# LPC O-18:2

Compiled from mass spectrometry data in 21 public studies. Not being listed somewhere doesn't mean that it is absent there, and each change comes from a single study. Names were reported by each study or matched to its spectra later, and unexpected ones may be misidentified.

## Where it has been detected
liver (Mus musculus)  3 studies
left ventricle (Homo sapiens)  2 studies
cerebral cortex (Mus musculus)  2 studies
pons (Mus musculus)  2 studies
cultured cells (Trypanosoma brucei brucei)  2 studies
skeletal muscle (Danio rerio)  1 study
tongue (Homo sapiens)  1 study
blood plasma (Homo sapiens)  1 study
bone (Homo sapiens)  1 study
brain organoids (Homo sapiens)  1 study
superior frontal white matter (Homo sapiens)  1 study
superior parietal grey matter (Homo sapiens)  1 study
superior parietal white matter (Homo sapiens)  1 study
MIA PaCa-2 cells (Homo sapiens)  1 study
epididymal adipose tissue (Mus musculus)  1 study
skeletal muscle (Mus musculus)  1 study
cerebellum (Mus musculus)  1 study
hippocampus (Mus musculus)  1 study
hypothalamus (Mus musculus)  1 study
medulla (Mus musculus)  1 study
midbrain (Mus musculus)  1 study
olfactory bulb (Mus musculus)  1 study
thalamus (Mus musculus)  1 study
basal ganglia (Mus musculus)  1 study
heart (Mus musculus)  1 study
mPDAC1 cells (Mus musculus)  1 study
pancreatic cancer cells (Mus musculus)  1 study
blood serum (Mus musculus)  1 study
feces (Mus musculus)  1 study
bone marrow-derived macrophages (Mus musculus)  1 study

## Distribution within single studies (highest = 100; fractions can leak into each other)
Mus musculus: medulla 100, pons 82, thalamus 58, cerebellum 53, down to hippocampus 4

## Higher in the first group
human iPSC-derived brain organoids | PTEN and TP53 knockout vs wild type, both 1 month old | 2.2x (n=5)
human iPSC-derived brain organoids | PTEN and TP53 knockout vs wild type, both 4 months old | 1.8x (n=5)
cerebral cortex of male C57BL/6J mice | aged (112 weeks) vs young (8 weeks) | 2.6x (n=5)
liver of male C57BL/6J mice | aged (112 weeks) vs young (8 weeks) | 1.5x (n=5)
femoral muscle of male C57BL/6J mice | aged (112 weeks) vs young (8 weeks) | 2.5x (n=5)

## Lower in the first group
bone marrow-derived macrophages from mice | LPS plus IFNγ vs untreated | 4.4x (n=4)
KrasG12D; Trp53-null mouse pancreatic ductal adenocarcinoma cells (mPDAC1) cultured in RPMI-1640 | lipid-depleted vs lipid-replete serum, in RPMI | 2.3x (n=3)
postmortem superior frontal white matter of human brain | FTD with GRN mutation vs controls | 2.2x (n=6)

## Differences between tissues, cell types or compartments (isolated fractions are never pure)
brain regions of 92-week-old wild-type C57BL/6N mice | cerebellum vs cerebral cortex | 4.5x higher (n=16)